**Dennd4c DENN domain containing 4C in Rattus norvegicus [A0A0G2K089]**

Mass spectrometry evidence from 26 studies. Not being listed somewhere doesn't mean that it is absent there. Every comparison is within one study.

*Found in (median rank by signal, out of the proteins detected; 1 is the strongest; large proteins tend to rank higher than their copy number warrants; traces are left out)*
  NR8383 cells  #1100 of 6000 (1 study)
  neurointermediate lobe of pituitary  #1700 of 7400 (2 studies, 1100 to 2300)
  spinal cord  #1800 of 7100 (1 study)
  INS-1 cells  #1600 of 5000 (1 study)
  Sertoli cells  #1700 of 4400 (1 study)
  spermatocytes  #1700 of 4300 (1 study)
  spermatids  #2000 of 4200 (1 study)
  INS-1E cells  #2500 of 6300 (2 studies, 1300 to 3600)
  heart  #2500 of 6500 (2 studies, 1600 to 3400)
  PC12 cells  #2000 of 3900 (1 study)
  left ventricle  #2400 of 5400 (1 study)
  bone marrow mesenchymal stromal cells  #2800 of 7300 (1 study)
  left atrium  #2500 of 5600 (1 study)
  cardiomyocytes  #2200 of 4200 (2 studies, 1800 to 2600)
  right ventricle  #2500 of 5300 (1 study)
  frontal cortex  #2900 of 6700 (1 study)
  submandibular gland  #2400 of 4700 (1 study)
  right atrium  #2700 of 5700 (1 study)
  thymus  #2300 of 3800 (1 study)
  astrocytes  #2500 of 3700 (1 study)
  kidney  #3500 of 7300 (3 studies, 3500 to 4100)
  heart primordium  #4000 of 7200 (1 study)
  primitive heart tube  #4000 of 7100 (1 study)
  testis  #3800 of 5600 (1 study)
  cultured neuronal cells  #4100 of 6300 (1 study)
  kidney tubules  #4100 of 5900 (1 study)
  glomerulus  #4200 of 6200 (1 study)

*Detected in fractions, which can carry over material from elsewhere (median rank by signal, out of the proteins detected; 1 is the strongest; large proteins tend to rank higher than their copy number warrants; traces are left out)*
  INS-1E cells, cytoplasm  #1800 of 6800 (1 study)

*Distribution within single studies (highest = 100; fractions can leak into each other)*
  fractions of INS-1E cells: cytoplasm 100, whole 39, membranes 20, nucleus 8

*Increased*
  liver microsomal fraction of adult male Wistar rats | morphine (10 mg/kg daily, 10 days) vs saline control | 1.8-fold (n=3)

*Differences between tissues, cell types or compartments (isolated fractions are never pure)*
  Rattus norvegicus | cardiac fibroblasts vs cardiomyocytes | 1.8-fold lower (n=3)
  Rattus norvegicus INS-1E cells | cytoplasm vs total lysate | 2-fold higher (n=3)
  Rattus norvegicus INS-1E cells | membrane fraction vs total lysate | 2.4-fold lower (n=3)
  Rattus norvegicus INS-1E cells | nucleus vs total lysate | 5.3-fold lower (n=3)

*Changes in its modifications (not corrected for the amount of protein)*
  S1043 phosphorylation (A0A0G2K089): differentiated rat L6 myotubes | DNP vs untreated | 3.1-fold lower (n=4)
  S1043 phosphorylation (A0A0G2K089): differentiated rat L6 myotubes | aripiprazole vs untreated | 2.5-fold lower (n=4)
  S1240 and/or S1244 phosphorylation (A0A0G2K089): differentiated rat L6 myotubes | hyperosmotic stress vs untreated | 2.5-fold lower (n=3)
  S1337 phosphorylation (A0A0G2K089): differentiated rat L6 myotubes | DNP vs untreated | quantified only in DNP (n=4)
  S1337 phosphorylation (A0A0G2K089): differentiated rat L6 myotubes | aripiprazole vs untreated | quantified only in aripiprazole (n=4)
  S986 phosphorylation (A0A0G2K089): differentiated rat L6 myotubes | DNP vs untreated | 3.8-fold higher (n=4)
  S986 phosphorylation (A0A0G2K089): differentiated rat L6 myotubes | aripiprazole vs untreated | quantified only in aripiprazole (n=4)
  S986 phosphorylation (A0A0G2K089): differentiated rat L6 myotubes | hyperosmotic stress vs untreated | 2.4-fold higher (n=3)